# moma-1 MICOS complex subunit MIC27, Caenorhabditis elegans [Q21154]

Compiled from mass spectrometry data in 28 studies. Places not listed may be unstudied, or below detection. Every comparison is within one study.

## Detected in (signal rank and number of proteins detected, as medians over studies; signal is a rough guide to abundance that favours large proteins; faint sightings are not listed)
• whole body  #700 of 5100 (6 studies, 450 to 1300)
• L4 larva  #630 of 3800 (2 studies, 490 to 760)
• larva  #830 of 3300 (1 study)
• dauer larva  #810 of 3100 (1 study)
• whole organism  #1000 of 4100 (6 studies, 580 to 2200)
• whole animal  #1000 of 4300 (5 studies, 160 to 1600)
• intestine  #810 of 2100 (1 study)
• adult worm  #840 of 2100 (1 study)
• young adult  #1500 of 5200 (2 studies, 1400 to 1600)
• gravid adult  #1200 of 3400 (1 study)
• gonad  #1100 of 2500 (1 study)

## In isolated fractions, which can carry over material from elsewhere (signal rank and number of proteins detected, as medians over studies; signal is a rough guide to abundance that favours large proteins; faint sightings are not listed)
• whole animal, polysomes  #270 of 2900 (1 study)
• L4 larva, mitochondria  #610 of 5900 (1 study)

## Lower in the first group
• day 6 vs day 0, wild type [insoluble protein aggregates from Caenorhabditis elegans]: 2.6× (n=3)
• added Sip1 vs no added chaperone [soluble fraction of lysate from non-synchronized hsp-17 deletion Caenorhabditis elegans heated at 37 °C]: 1.9× (n=4)

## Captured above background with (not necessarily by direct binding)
• Sip1 pull-down vs pre-immune serum control, at 37 °C [antiserum co-immunoprecipitations from lysate of mixed-stage Caenorhabditis elegans worms]: quantified only in Sip1 37 °C (n=3)
• Hsp16.2 pull-down vs pre-immune serum control, at 37 °C [antiserum co-immunoprecipitations from lysate of mixed-stage Caenorhabditis elegans worms]: quantified only in Hsp16.2 37 °C (n=3)
• TurboID::PRG-1 pull-down vs TurboID::PIE-1 3'UTR control [TurboID proximity-labelling pull-downs from adult Caenorhabditis elegans]: 3.6× (n=3)
• TurboID::NPP-14 pull-down vs TurboID::PIE-1 3'UTR control [TurboID proximity-labelling pull-downs from adult Caenorhabditis elegans]: 3.9× (n=3)

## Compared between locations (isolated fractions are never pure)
• gonad vs intestine, single-worm tissue [Caenorhabditis elegans]: 2.1× lower (n=6)
• gonad vs intestine, tissue pooled from five worms [Caenorhabditis elegans]: 2.9× lower (n=4)
• gonad vs intestine [Caenorhabditis elegans]: 2.1× lower (n=3)